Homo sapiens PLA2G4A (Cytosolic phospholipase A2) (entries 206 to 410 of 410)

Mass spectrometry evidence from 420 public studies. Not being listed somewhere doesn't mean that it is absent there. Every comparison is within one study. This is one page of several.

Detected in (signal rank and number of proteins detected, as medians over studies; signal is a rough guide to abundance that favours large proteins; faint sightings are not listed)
• HPAC cells [#3400 of 6100 (1 study)]
• JHOC-5 cells [#3700 of 6900 (2 studies, 3000 to 4400)]
• bronchial epithelial cells (Homo sapiens with Severe acute respiratory syndrome coronavirus 2) [#3300 of 5400 (1 study)]
• skin fibroblasts [#2800 of 4100 (3 studies, 1400 to 3200)]
• peripheral blood AML blasts [#3300 of 5500 (1 study)]
• LPS141 cells [#3700 of 6600 (1 study)]
• intestinal epithelial cell monolayers [#3300 of 5500 (1 study)]
• adrenal gland [#3800 of 6900 (2 studies, 3500 to 4100)]
• bronchial epithelial cells (Homo sapiens with Severe acute respiratory syndrome-related coronavirus) [#3400 of 5400 (1 study)]
• carotid atherosclerotic plaque [#3000 of 4400 (1 study)]
• kidney tubulointerstitium [#3800 of 6800 (1 study)]
• Flp-In 293 cells [#4000 of 7700 (1 study)]
• U-87 MG cells [#4100 of 7900 (2 studies, 3600 to 4600)]
• urothelial cells [#4000 of 7500 (1 study)]
• HEK293 cells [#4000 of 7300 (19 studies, middle half 3500 to 4600)]
• urothelial cells (Homo sapiens with BK polyomavirus) [#4100 of 7500 (1 study)]
• jejunal mucosa [#3800 of 6400 (1 study)]
• astrocytes [#3500 of 5600 (1 study)]
• 22Rv1 cells [#3400 of 5100 (3 studies, 2900 to 3900)]
• KURAMOCHI cells [#3400 of 5100 (1 study)]
• H4 cells [#3400 of 5100 (1 study)]
• mesenchymal stem cells [#3900 of 6900 (2 studies, 3400 to 4500)]
• hTERT RPE-1 cells [#4200 of 7800 (2 studies, 3400 to 5000)]
• H441 cells [#4200 of 7700 (2 studies)]
• U2OS cells [#4400 of 8300 (4 studies, 1900 to 6400)]
• PC-3 cells [#4100 of 7200 (4 studies, 2400 to 5100)]
• synovial fibroblasts [#3700 of 6000 (1 study)]
• organotypic epidermis [#4000 of 6700 (1 study)]
• metastatic pancreatic ductal adenocarcinoma tumor [#4100 of 7000 (1 study)]
• prostate cancer cells [#4400 of 8400 (2 studies, 3300 to 5600)]
• Huh7 cells [#4300 of 7800 (6 studies, 3000 to 4800)]
• microglia [#4200 of 7200 (1 study)]
• melanoma [#4200 of 7400 (2 studies, 4100 to 4300)]
• HCT116 cells [#4100 of 7000 (12 studies, middle half 3700 to 4300)]
• jejunal enterocytes [#3900 of 6200 (1 study)]
• BT-549 cells [#3700 of 5400 (2 studies, 2300 to 5100)]
• endothelial colony forming cells [#4700 of 8300 (1 study)]
• KBM-7 cells [#4400 of 7500 (1 study)]
• DKFZ-BT66 cells [#3900 of 5700 (1 study)]
• cancer cell lines [#4200 of 6600 (1 study)]
• A549 cells (Homo sapiens with Human adenovirus C serotype 5) [#3900 of 5600 (1 study)]
• esophagus [#4000 of 5900 (2 studies, 3900 to 4100)]
• BT-474 cells [#3900 of 5600 (1 study)]
• breast [#4500 of 7300 (1 study)]
• RKO cells [#4500 of 7300 (2 studies, 4500 to 4600)]
• LNCaP AI cells [#4400 of 6700 (1 study)]
• kidney endothelial cells [#5000 of 8500 (1 study)]
• blood outgrowth endothelial cells [#4900 of 8300 (1 study)]
• patient-derived tumoroids [#4400 of 6600 (1 study)]
• MelJuSo cells [#4400 of 6700 (1 study)]
• Flp-In T-REx 293 cells [#5000 of 8300 (1 study)]
• CD34+ hematopoietic stem/progenitor cells [#4600 of 7000 (1 study)]
• colorectal tumor [#5600 of 10000 (1 study)]
• OVCAR-3 cells [#4800 of 7300 (1 study)]
• lung endothelial cells [#5200 of 8500 (1 study)]
• IMR-90 cells [#4900 of 7500 (1 study)]
• colon goblet cells [#4600 of 6800 (1 study)]
• medulloblastoma [#5000 of 7200 (1 study)]
• 1BR3-hTERT cells [#5100 of 7400 (1 study)]
• SNU-C5 cells [#5300 of 8000 (1 study)]
• lentoid bodies [#5600 of 8700 (1 study)]
• SNU-C5 cells (Homo sapiens with Escherichia coli) [#5700 of 9100 (1 study)]
• MDA-MB-468 cells [#6300 of 11000 (1 study)]
• cardiac endothelial cells [#5600 of 8400 (1 study)]
• T-REx-293 cells [#5800 of 8900 (1 study)]
• Merkel cell carcinoma xenograft tumor (Homo sapiens with Mus musculus) [#6900 of 11000 (1 study)]

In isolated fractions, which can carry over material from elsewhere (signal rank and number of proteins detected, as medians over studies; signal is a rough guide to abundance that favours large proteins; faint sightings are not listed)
• fibroblasts, cytosol (Homo sapiens with Murine respirovirus) [#800 of 5900 (1 study)]
• P493-6 cells, membranes [#550 of 2700 (1 study)]
• THP-1 macrophages, lipid droplets [#430 of 1600 (1 study)]
• engineered vascular tissue, ECM-enriched extract (guanidine) [#980 of 7800 (1 study)]
• engineered vascular tissue, soluble extract [#1000 of 8100 (1 study)]
• metastatic melanoma tissue, extracellular vesicles [#940 of 6000 (1 study)]
• fibroblasts, cytosol [#940 of 6100 (1 study)]
• MM.1S cells, cell surface [#860 of 2900 (1 study)]
• A549 cells, late endosomes (Homo sapiens with Influenza A virus) [#1700 of 7200 (1 study)]
• A549 cells, early endosomes (Homo sapiens with Influenza A virus) [#1900 of 7400 (1 study)]

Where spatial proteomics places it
• cytosol [NCI-H2009 cells, HEK293 cells, SGBS adipocytes, SGBS preadipocytes, A549 cells]

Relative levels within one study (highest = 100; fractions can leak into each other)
• skin cancer cell lines 100, haematopoietic and lymphoid cancer cell lines 93, central nervous system cancer cell lines 58, thyroid cancer cells 57, down to soft tissue cancer cell lines 23
• HCC70 cells 100, HCC1569 cells 83, BT-549 cells 55, SK-BR-3 cells 39, down to MCF7 cells 23
• SUM149PT cells 100, HCC38 cells 44, T47D cells 34, BT-20 cells 21, down to MCF7 cells 12
• hepatic stellate cells 100, Kupffer cells 96, liver sinusoidal endothelial cells 19
• HT-29 cells 100, RKO cells 29, induced pluripotent stem cells 19
• KG-1 cells 100, U-937 cells 59, MM1 cells 54, OCI-AML2 cells 52, down to Kasumi-1 cells 4
• G-361 cells 100, SK-MEL-3 cells 73, A375 cells 67, SK-MEL-1 cells 48, down to RPMI-7951 cells 34
• CCRF-SB cells 100, SEM cells 92, COG-LL-356h cells 79, ALL-PO cells 61, down to COG-LL-394h cells 7
• adipocytes 100, white adipose tissue 64, stromal vascular fraction 32
• HEK293T cells 100, RPE1 cells 63, HCT116 cells 62, U2OS cells 25
• SNU-182 cells 100, HuH-6 cells 97, Huh7 cells 52, HLF cells 25, down to PLC/PRF/5 cells 1
• NCI-H2030 cells 100, LPS141 cells 21, SK-MEL-147 cells 10
• A549 cells 100, K562 cells 13, HEK293 cells 11, RKO cells 5, down to LNCaP cells 1
• SNU-182 cells 100, Huh-6 cells 97, Huh7 cells 52, HLF cells 25, down to PLC/PRF/5 cells 1
• astrocytes 100, GIN28 cells 53, GIN8 cells 52
• astrocytes membranes 100, GIN8 cells membranes 59, GIN28 cells membranes 45
• fractions of neural stem cells: cytosol 100, whole 82, nucleus 5
• NOMO-1 cells 100, MOLM-16 cells 42, K562 cells 13

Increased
• human 22Rv1 prostate cancer cells; PeS-9 (4 µM, 48 h) vs DMSO vehicle: quantified only in PeS-9 48 h (n=3)
• human 22Rv1 prostate cancer cells vs human RWPE-1 benign prostate epithelial cells; 22Rv1 prostate cancer cells vs benign RWPE-1 cells, both in MEM: quantified only in 22Rv1 (n=3)
• primary human brain astrocytes cultured from healthy cortical tissue; SARS-CoV-2 infection vs mock: 1.6× (n=3)
• primary human brain astrocytes cultured from healthy cortical tissue; HIV-1 and SARS-CoV-2 co-infection vs mock: 1.6× (n=3)
• primary B cells isolated from human peripheral blood and cultured; EBV infection (4 days) vs uninfected: 2.4× (n=3)
• primary B cells isolated from human peripheral blood and cultured; EBV infection (7 days) vs uninfected: 3.1× (n=3)
• primary B cells isolated from human peripheral blood and cultured; EBV infection (14 days) vs uninfected: 4.9× (n=3)
• primary B cells isolated from human peripheral blood and cultured; EBV infection (28 days) vs uninfected: 6.2× (n=3)
• human BT-549 breast cancer cells vs human MCF-10A breast epithelial cells; BT-549 triple-negative breast cancer cells vs non-tumorigenic MCF-10A cells: 6.5× (n=9)
• human Calu-3 cells; SARS-CoV-2 infection (24 h) vs mock: 1.6× (n=3)
• cultured human cells; STM METTL3 inhibitor vs DMSO: 1.6× (n=4)
• adipocytes differentiated in culture from stromal vascular fraction cells of human subcutaneous adipose tissue; rosiglitazone vs solvent control: 3× (n=7)
• human gingival fibroblasts cultured in vitro; HSV-1 infection 36 h vs 0 h: 1.7× (n=3)
• human gingival fibroblasts cultured in vitro; HSV-1 infection 48 h vs 0 h: 1.7× (n=3)
• human gingival fibroblasts cultured in vitro; HSV-1 infection 72 h vs 0 h: 1.7× (n=3)
• patient-derived GNS166 glioma stem cells; 5 µM DDI199 (48 h) vs untreated: 7.7× (n=3)
• patient-derived GNS166 glioma stem cells cultured as adherent neural stem cell cultures; 5 µM FRB44 vs untreated: 3.9× (n=4)
• patient-derived GNS166 glioma stem cells cultured as adherent neural stem cell cultures; 5 µM FRB56 vs untreated: 4.6× (n=4)
• human HCC827 lung adenocarcinoma cells; gefitinib-resistant HCC827/GR vs parental HCC827: 1.9× (n=3)
• human HEK293T cells; DMAC1 knockout vs wild type: 1.7× (n=3)
• human HepG2 cells; simvastatin (25 µM, 48 h) vs vehicle control: quantified only in simvastatin (n=3, technical repeats)
• proliferative early-passage human IMR90 lung fibroblasts; hydrogen peroxide (2 h, lysed 24 h later) vs untreated: 1.5× (n=3)
• H9 human embryonic stem cells differentiating into induced neurons by NGN2 induction; day 1 vs day 0 of neuronal differentiation: 1.4× (n=2)
• H9 human embryonic stem cells differentiating into induced neurons by NGN2 induction; day 2 vs day 0 of neuronal differentiation: 1.4× (n=2)
• human induced pluripotent stem cells differentiated into keratinocytes in culture; day 17 of differentiation vs day 0: 8.6× (n=5)
• human induced pluripotent stem cells differentiated into keratinocytes in culture; passage 0 vs day 17 of differentiation: 2.1× (n=5)
• macrophages differentiated from human induced pluripotent stem cells; IFNγ plus LPS (48 h) vs untreated: 9.3× (n=3)
• macrophages differentiated from human induced pluripotent stem cells; IFNγ plus LPS vs IL-4 (48 h): 2.6× (n=3)
• human K562 chronic myeloid leukemia cells and their imatinib-resistant derivative ImR; imatinib-resistant ImR vs parental K562, both drug-free: 2.3× (n=4)
• human LNCaP prostate cancer cells vs human RWPE-1 benign prostate epithelial cells; LNCaP prostate cancer cells vs benign RWPE-1 cells, both in MEM: quantified only in LNCaP (n=3)
• human OE33 oesophageal adenocarcinoma cells; radioresistant OE33R vs parental radiosensitive OE33P: quantified only in radioresistant (n=4)
• pancreatic cells differentiated in vitro from human embryonic stem cell line HUES8; day 59 duct-like organoids vs day 13 pancreatic progenitors: 6.7× (n=3)
• human PC3 prostate cancer cells vs human RWPE-1 benign prostate epithelial cells; PC3 prostate cancer cells vs benign RWPE-1 cells, both in MEM: quantified only in PC3 (n=3)
• human RPE1 cells arrested in G1 with palbociclib; palbociclib alone (enlarged) vs palbociclib plus Torin1 for 6 days: 1.3× (n=3)
• human THP-1 cells; Semliki Forest virus infection vs mock: 1.7× (n=4)
• PMA-differentiated human THP-1 macrophages; M1-like polarization (IFN-gamma + LPS) vs M0 macrophages: 2.3× (n=3)
• human naive pluripotent stem cells differentiated in 2D culture toward trophectoderm; 2% DMSO vs N2B27 medium without DMSO: 2.3×

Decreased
• human A549 lung adenocarcinoma cells; bleomycin (60 ug/mL, 72 h) vs DMSO control: 1.6× (n=5)
• human A549 lung carcinoma cells; PRDX6 knockdown vs control siRNA, both with 4 Gy ionizing radiation: 1.5× (n=3)
• adrenal gland tissue from children; adrenocortical tumour vs normal adrenal tissue: 2.9× (n=32)
• surgically resected breast tissue from patients with triple-negative breast cancer; triple-negative breast tumor vs matched adjacent non-tumor tissue: 3.2× (n=9)
• FACS-sorted erythroid cells from in vitro differentiation of human CD34+ hematopoietic stem and progenitor cells; polychromatophilic stage vs late basophilic stage: 1.6× (n=4)
• laser-microdissected epithelial cells from human fallopian tube lesions and high-grade serous carcinoma; invasive carcinoma vs FOXJ1-negative epithelium: 2× (n=6)
• human HCT116 colorectal cancer cells; BRG1 knockout after 8 months vs early time point: 1.3× (n=2)
• human HEK293 Flp-In T-REx cells with tetracycline-induced KRAS-APEX2 fusion; KRAS G12D vs wild-type KRAS expression: 1.6× (n=3)
• human HEK293 cells; COX6B1 knockout vs wild type: quantified only in Wild type (n=3)
• human HEK293T cells; chronic heat stress 39 °C for 1 day vs 37 °C, wild type: 2.1× (n=3)
• human HL-60 acute myeloid leukemia cells; venetoclax-azacitidine resistant subline vs parental: 1.6× (n=4)
• human HT29 colorectal cancer cells; PHD2 and GSTP1 double knockout vs control: 1.7× (n=3)
• human HT-29 colorectal adenocarcinoma cells; 25 µM mitragynine (24 h) vs DMSO vehicle: 2.2× (n=5)
• human HT-29 colorectal adenocarcinoma cells; 50 µM mitragynine (24 h) vs DMSO vehicle: 2.2× (n=5)
• H9 human embryonic stem cells differentiating into induced neurons by NGN2 induction; day 6 vs day 0 of neuronal differentiation: 1.5× (n=2)
• H9 human embryonic stem cells differentiating into induced neurons by NGN2 induction; day 8 vs day 0 of neuronal differentiation: 2× (n=2)
• H9 human embryonic stem cells differentiating into induced neurons by NGN2 induction; day 10 vs day 0 of neuronal differentiation: 3× (n=2)
• H9 human embryonic stem cells differentiating into induced neurons by NGN2 induction; day 12 vs day 0 of neuronal differentiation: 3.9× (n=2)
• human induced pluripotent stem cells 201B7 vs human dermal fibroblasts HDF1388 in culture; iPSC 201B7 vs parental dermal fibroblasts: quantified only in Fibroblasts (n=3)
• human jejunal enteroids derived from adult stem cells; basal-out suspension culture vs Matrigel culture, both in differentiation medium for 6 days: 2.1× (n=4)
• human jejunal enteroids derived from adult stem cells; apical-out suspension culture vs Matrigel culture, both in differentiation medium for 6 days: 3.1× (n=4)
• human K029A melanoma cells; chronic BRAF-inhibitor resistant vs parental, both DMSO-treated: 3.8× (n=3)
• fresh-frozen tumour tissue from patients with liver or bile duct cancers; hepatocellular carcinoma vs intrahepatic cholangiocarcinoma on normal liver: 2.5× (n=6)
• human LUHMES cells differentiated towards neurons in culture; day 15 of differentiation vs day 0, wild type: quantified only in WT day 0 (n=3)
• early-stage non-small cell lung cancer tumours; squamous cell carcinoma vs adenocarcinoma: 1.4× (n=32)
• early-stage non-small cell lung cancer tumours; large cell neuroendocrine carcinoma vs adenocarcinoma: 1.7× (n=10)
• primary non-small cell lung tumours from patients; squamous cell carcinoma vs adenocarcinoma: 4× (n=24)
• human MCF10A cells; TGF-β1 (10 days) vs untreated: 2.2× (n=2)
• human MDA-MB-231 triple-negative breast cancer cells; cisplatin-resistant vs cisplatin-sensitive: 2.7× (n=3)
• human MDA-MB-231 triple-negative breast cancer cells; cisplatin-resistant vs cisplatin-sensitive: 2.4× (n=3)
• extracellular vesicles secreted by human MOLM-14 acute myeloid leukemia cells; 100 nM crenolanib vs DMSO control: 1.3× (n=3)
• primary human myotubes differentiated in culture from skeletal muscle myoblasts in serum-free medium; day 10 vs day 1 of differentiation, without IGF1: 3.2× (n=4)
• primary human myotubes differentiated in culture from skeletal muscle myoblasts in serum-free medium; day 10 vs day 1 of differentiation, with IGF1: quantified only in +IGF1 day 1 (n=4)
• human ReNcell neural stem cells differentiated into neurons; day 18 vs day 0 of neuronal induction, 2D culture: 1.7× (n=2)
• human ReNcell neural stem cells differentiated into neurons; day 18 vs day 0 of neuronal induction, 3D culture: 2.1× (n=2)
• human RPE1 cells arrested in G1 with palbociclib; enlarged cells vs contact-inhibited cells, both in palbociclib for 6 days: 2.5× (n=3)
• in vitro differentiated human SGBS adipocytes; 10 µM TBBPA vs DMSO (8 days): 2.4× (n=4)
• in vitro differentiated human SGBS adipocytes; 10 µM TCBPA vs DMSO (8 days): 1.9× (n=4)
• human SUM159 breast cancer cells; MZ1-resistant vs parental: 26× (n=4)
• PMA-differentiated human THP-1 macrophages vs human THP-1 cells; PMA-differentiated M0 macrophages vs undifferentiated THP-1 monocytes: 2.5× (n=3)
• human UM-Chor1 chordoma cells expressing Cas9; TBXT-inhibiting DARPin D4 vs control DARPin E3_5, both with non-targeting sgRNA: quantified only in control (n=3)
• tissue-engineered human veins; reconditioning with whole blood vs decellularized: 1.3× (n=15)

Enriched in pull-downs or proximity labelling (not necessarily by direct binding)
• pull-downs of SFB-tagged proteins from human HEK293T cells; SFB-FAM134B pull-down vs SFB-empty pull-down, both with non-targeting siRNA: 2.9× (n=3)
• streptavidin pull-downs of biotinylated proteins from human HEK293T cells; split TurboID tau repeat domain proximity labeling vs mock transfection: quantified only in split TurboID TauRD (n=6)

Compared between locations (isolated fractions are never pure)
• Homo sapiens; primary adipocytes vs stromal vascular fraction: 3× higher (n=7)
• Homo sapiens; blood outgrowth endothelial cells vs umbilical vein endothelial cells, both untreated: 1.7× lower (n=3)
• cortical brain tissue of healthy adult humans; isolated cerebral vessels vs bulk cortical tissue: 22× higher (n=4)
• Homo sapiens; immortalized HCMEC/D3 cells vs primary HBMVEC: 5.4× lower (n=3)
• Homo sapiens; hepatic stellate cells vs hepatocytes: quantified only in Stellate cells (n=3)
• Homo sapiens; HT-29 cells vs iPSCs: 5.3× higher (n=3)
• human neural stem cells; nucleus vs whole cell input: 15× lower (n=4)
• human neural stem cells; nucleus vs cytosol: 18× lower (n=4)
• Homo sapiens; whole adipose tissue vs stromal vascular fraction: 2× higher (n=7)

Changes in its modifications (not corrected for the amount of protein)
• K746 acetylation (P47712): human HAP1 cells; HDAC3 knockout with catalytically inactive HDAC3 vs wild type: 1.5× lower (n=3)
• S2 phosphorylation (P47712): human cardiac myocytes (HCM) in culture; 10% serum (10 min) vs untreated: 2.3× higher (n=4)
• S2 phosphorylation (P47712): human skin-derived mast cells cultured from skin; SCF (8 min) vs untreated: quantified only in SCF 8 min (n=3)
• S434 and/or S435 phosphorylation (P47712): differentiated human SGBS adipocytes at day 12; 2 µM rosiglitazone vs solvent control: 5.7× higher (n=4)
• S434 and/or S435 phosphorylation (P47712): differentiated human SGBS adipocytes at day 12 vs human SGBS preadipocytes; differentiated adipocytes (solvent) vs preadipocytes: 4× lower (n=4)
• S437 phosphorylation (P47712): washed blood platelets from healthy adult volunteers; CRP-XL (10 µg/ml, 5 min) vs resting: 1.4× lower (n=5)
• S437 phosphorylation (P47712): human pancreatic tissue; pancreatic tumor vs non-tumor tissue: 3.7× higher (n=15)
• S437 phosphorylation (P47712): differentiated human SGBS adipocytes at day 12; 2 µM rosiglitazone vs solvent control: 3.7× higher (n=4)
• S437 phosphorylation (P47712): human SW837 colorectal cancer cells; MRTX1257 (72 h) vs DMSO: 2.6× lower (n=4)
• S727 phosphorylation (P47712): human HCT116 cells; Salmonella infection (30 min) vs uninfected: 1.6× higher (n=3)
• S727 phosphorylation (P47712): human HCT116 cells; Salmonella infection for 2 h vs 30 min: 2.1× lower (n=3)
• S727 phosphorylation (P47712): human ML-1 cells; 10% serum (10 min) vs untreated: 1.7× higher (n=4)
• S727 phosphorylation (P47712): human OVCAR5 ovarian cancer cells; cisplatin for 24 h vs untreated, V5 control cells: quantified only in V5 untreated (n=4)
• S727 phosphorylation (P47712): human OVCAR5 ovarian cancer cells; cisplatin for 24 h vs untreated, V5-CT45 cells: quantified only in CT45 untreated (n=4)
• S727 phosphorylation (P47712): differentiated human SGBS adipocytes at day 12; 2 µM rosiglitazone vs solvent control: quantified only in rosiglitazone (n=4)
• S729 phosphorylation (P47712): human cardiac myocytes (HCM) in culture; 10% serum (10 min) vs untreated: 2.5× higher (n=4)
• S729 phosphorylation (P47712): human HaCaT cells; 10% serum (10 min) vs untreated: 12× higher (n=4)
• S729 phosphorylation (P47712): human OVCAR5 ovarian cancer cells; cisplatin for 24 h vs untreated, V5 control cells: 3× lower (n=4)
• S729 phosphorylation (P47712): human OVCAR5 ovarian cancer cells; cisplatin for 24 h vs untreated, V5-CT45 cells: 4.4× lower (n=4)
• Y535 phosphotyrosine (P47712): washed blood platelets from healthy adult volunteers; CRP-XL (10 µg/ml, 5 min) vs resting: 3× lower (n=5)